Title: let-767 (Very-long-chain 3-oxooacyl-coA reductase let-767), Caenorhabditis elegans

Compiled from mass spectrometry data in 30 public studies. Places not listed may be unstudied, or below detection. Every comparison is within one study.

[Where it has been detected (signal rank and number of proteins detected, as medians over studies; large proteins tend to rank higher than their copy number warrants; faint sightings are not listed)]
intestine [#51 of 2100 (1 study)]
L4 larva [#280 of 3800 (2 studies, 220 to 340)]
larva [#290 of 3300 (1 study)]
whole organism [#350 of 4100 (6 studies, 240 to 1100)]
whole body [#410 of 4900 (8 studies, middle half 240 to 660)]
young adult [#470 of 4900 (3 studies, 390 to 1100)]
dauer larva [#440 of 3100 (1 study)]
adult worm [#370 of 2100 (1 study)]
gravid adult [#750 of 3400 (1 study)]
gonad [#650 of 2500 (1 study)]
whole animal [#900 of 4700 (4 studies, 340 to 1400)]
whole worm [#550 of 1400 (1 study)]

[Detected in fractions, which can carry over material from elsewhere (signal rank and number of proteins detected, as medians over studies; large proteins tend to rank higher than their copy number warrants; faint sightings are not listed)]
L4 larva, mitochondria [#82 of 5900 (1 study)]
whole-animal lysate, insoluble fraction [#330 of 2700 (1 study)]
whole animal, polysomes [#490 of 2900 (1 study)]
whole animal, insoluble fraction [#700 of 3900 (1 study)]
whole-animal lysate, soluble fraction [#720 of 4000 (1 study)]

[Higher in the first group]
L3 larvae (exiting dauer) vs dauer larvae, in whole daf-2(e1370) mutant Caenorhabditis elegans larvae: 1.8x (n=3)

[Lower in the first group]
adult day 10 vs adult day 1, in single whole adult Caenorhabditis elegans worms: 3.2x (n=10)
adult day 10 vs adult day 5, in single whole adult Caenorhabditis elegans worms: 2.6x (n=10)
UV-B (60 mJ/cm2, 6 h) vs mock treatment, in whole L1 larvae of Caenorhabditis elegans (wild type N2): 2.8x (n=5)
UV-B (60 mJ/cm2, 6 h) vs mock treatment, in whole L1 larvae of Caenorhabditis elegans lin-52(n771) mutants: 2.7x (n=5)
day 6 vs day 0, wild type, in insoluble protein aggregates from Caenorhabditis elegans: 1.8x (n=3)
added Sip1 vs no added chaperone, in soluble fraction of lysate from non-synchronized hsp-17 deletion Caenorhabditis elegans heated at 37 °C: 1.6x (n=4)
day 5 vs day 1 of adulthood, wild type, in whole adult C. elegans worms: 3.6x (n=4)
day 15 vs day 1 of adulthood, wild type, in whole adult C. elegans worms: 4.6x (n=4)
adult day 12 vs adult day 2, both control RNAi, in whole adult Caenorhabditis elegans worms fed E. coli HT115: 2.7x (n=5)
200 µg/mL silica nanoparticles vs water mock control, in whole 4-day-old adult Caenorhabditis elegans EG1285 unc-47p::GFP GABAergic reporter worms: 2x (n=6)
metformin (100 mM) vs untreated, in wild-type worms, in whole wild-type Caenorhabditis elegans worms grown on E. coli: 1.6x (n=3)

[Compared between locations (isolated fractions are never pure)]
gonad vs intestine, single-worm tissue, in Caenorhabditis elegans: 19x lower (n=6)
gonad vs intestine, tissue pooled from five worms, in Caenorhabditis elegans: 28x lower (n=4)
gonad vs intestine, in Caenorhabditis elegans: 49x lower (n=3)